**Kcna7 – Potassium voltage-gated channel subfamily A member 7 in Mus musculus [Q17ST2]**

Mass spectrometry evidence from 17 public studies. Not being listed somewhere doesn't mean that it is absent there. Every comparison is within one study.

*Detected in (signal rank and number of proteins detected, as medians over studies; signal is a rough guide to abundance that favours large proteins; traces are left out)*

spermatocytes; no. 680 of 7000 (1 study)
triceps brachii muscle; no. 1200 of 2000 (1 study)
skeletal muscle; no. 1700 of 3800 (5 studies, 1200 to 2800)
soleus muscle; no. 2100 of 4900 (4 studies, 540 to 2400)
round spermatids; no. 2600 of 7000 (1 study)
tibialis anterior muscle; no. 1700 of 3000 (1 study)
gastrocnemius muscle; no. 1900 of 3400 (5 studies, 1200 to 2200)
spermatogonia; no. 4200 of 7300 (1 study)

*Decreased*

zygotene vs leptotene spermatocytes [sorted male germ cells from mouse testis]: 2.4× (n=3)

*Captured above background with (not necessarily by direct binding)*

neurofascin-155-TurboID proximity labelling vs no-TurboID control [streptavidin pull-downs from sternocleidomastoid muscle of biotin-injected mice]: quantified only in Nfasc-TurboID (n=2)